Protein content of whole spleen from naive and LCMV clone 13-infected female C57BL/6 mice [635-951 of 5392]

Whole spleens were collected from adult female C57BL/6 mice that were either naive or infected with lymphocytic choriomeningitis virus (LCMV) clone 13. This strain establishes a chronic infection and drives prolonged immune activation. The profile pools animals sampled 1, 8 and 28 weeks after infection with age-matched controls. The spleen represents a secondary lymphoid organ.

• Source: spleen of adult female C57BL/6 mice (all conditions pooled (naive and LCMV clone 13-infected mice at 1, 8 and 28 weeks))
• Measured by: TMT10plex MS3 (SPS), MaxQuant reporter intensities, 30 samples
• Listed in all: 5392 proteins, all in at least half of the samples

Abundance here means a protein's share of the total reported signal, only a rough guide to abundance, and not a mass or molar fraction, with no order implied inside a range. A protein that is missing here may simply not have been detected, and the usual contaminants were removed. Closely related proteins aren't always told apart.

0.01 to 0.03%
• Abce1
• Abcf1
• Acaa1a/Acaa1b
• Acad9
• Acadl
• Aco1
• Actr1a
• Ada
• Add1
• Adk
• Aifm1
• Ak3
• Aldh1a1
• Alyref/Alyref2
• Anxa11
• Anxa3
• Ap1g1
• Ap1m1
• Ap2a1
• Ap2b1
• Ap2m1
• Ap3b1
• Ap3d1
• Apex1
• Api5
• Arf5
• Arhgap25
• Arl6ip5
• Arl8a
• Arpc5
• Asl
• Atl3
• Atp5pb
• Atp5pd
• Basp1
• Baz1b
• Blmh
• Bpgm
• Bsg
• Btf3
• Bub3
• Bzw1
• Bzw2
• C4b
• Ca3
• Cacybp
• Cad
• Capn2
• Capza1
• Cast
• Cav1
• Cavin1
• Ccar2
• Cd2ap
• Cd36
• Cd44
• Cd74
• Clic4
• Cmas
• Cmpk1
• Cp
• Ctnna1
• Ctsh
• Cybc1
• Dctn1
• Ddost
• Ddx39a
• Ddx46
• Ddx6
• Dhrs1
• Diaph1
• Dkc1
• Dnaja1
• Dnaja2
• Dnajc3
• Dnajc9
• Dnm1l
• Dnmt1
• Dock10
• Dock11
• Dock8
• Dpysl3
• Eci1
• Eef1d
• Eif1ax
• Eif3d
• Eif3h
• Eif3i
• Eif3j1/Eif3j2
• Eif5
• Elob
• Eml4
• Epb41
• Erp29
• Erp44
• Etf1
• Etfdh
• Ewsr1
• Fkbp4
• Flii
• Fyb1
• Gart
• Gatd3
• Gc
• Gda
• Gdi1
• Gfpt1
• Glb1
• Glo1
• Glrx3
• Gmps
• Gnb2
• Gpd1l
• Gpd2
• Gsr
• Gsto1
• Gstp1/Gstp2
• Hadh
• Hcfc1
• Hdac1
• Hexb
• Hint1
• Hm13
• Hmox1
• Hnrnpa1
• Hnrnpul1
• Hpcal1/Hpca
• Hspb1
• Idh3a
• Ifi204
• Ilf2
• Ilf3
• Impa1
• Impdh2
• Iqgap2
• Itga1
• Itgal
• Itgb3
• Jak1
• Kctd12
• Kng1
• Lamb2
• Lamc1
• Lars1
• Lcn2
• Lgals3
• Lman2
• Lonp1
• Lrp1
• Lrrfip1
• Luc7l3
• Manf
• Mapre1
• Mars1
• Mat2a
• Mcm4
• Mcm6
• Me2
• Mlec
• Mtap
• Mtco2
• Mtdh
• Mtrex
• Myh10
• Myh14
• Myo18a
• Myo1e
• Myof
• Naca
• Nans
• Nap1l4
• Nars1
• Ndufa4
• Niban1
• Nsfl1c
• Nsun2
• Nt5c3a
• Nucb1
• Nup210
• Nup93
• Nup98
• Opa1
• Osbp
• Ostf1
• Otub1
• Oxct1
• Pafah1b1
• Parvb
• Pck2
• Pdap1
• Pdlim1
• Pds5a
• Pds5b
• Pebp1
• Pfas
• Pfkp
• Pip4k2a
• Pitrm1
• Plbd1
• Pml
• Polr2a
• Ppa1
• Ppm1g
• Prdx3
• Prdx4
• Prkar1a
• Prkcd
• Prkcsh
• Prpf19
• Psma2
• Psma5
• Psmb2
• Psmb3
• Psmb8
• Psmc4
• Psmc6
• Psmd12
• Psmd13
• Psmd6
• Ptk2b
• Ptpa
• Puf60
• Purb
• Pygl
• Qars1
• Rab2a/Rab2b
• Rab6a
• Rab8a
• Rap1a
• Rbbp7
• Rbm14
• Rbm25
• Rbm39
• Rcc1
• Rnpep
• Rock1
• Rpa1
• Rpl18
• Rpl22
• Rpl32
• Rpl37a
• Rpl8
• Rplp1
• Rps12
• Rps14
• Rps15
• Rps15a
• Safb
• Sarnp
• Sbds
• Scp2
• Sdhb
• Septin6
• Septin9
• Serpina1c/Serpina1a
• Sf1
• Sf3a3
• Sfn
• Sfxn3
• Sh3kbp1
• Shmt2
• Slk
• Smarca4
• Snca
• Snrnp70
• Snrpd1
• Sod2
• Sp100
• Srp68
• Srrt
• Srsf3
• Srsf5
• Srsf6
• Ssrp1
• Stat3
• Strap
• Sucla2
• Suclg1
• Sugt1
• Supt5h
• Tapbp
• Tars1
• Tcea1
• Tcerg1
• Tfam
• Tfrc
• Thumpd1
• Tmod3
• Tmpo
• Tmsb4x
• Tmx3
• Tomm34
• Tor1aip1
• Tpt1
• Trap1
• Twf1
• Twf2
• Txnl1
• Ugp2
• Upf1
• Uqcrfs1
• Usp14
• Usp7
• Usp9x
• Vasp
• Vat1
• Vav1
• Vps29
• Vrk1
• Vwa5a
• Vwf
• Wars1
• Xdh
• Xrn2
• Ybx1
• Ywhab
• Ywhag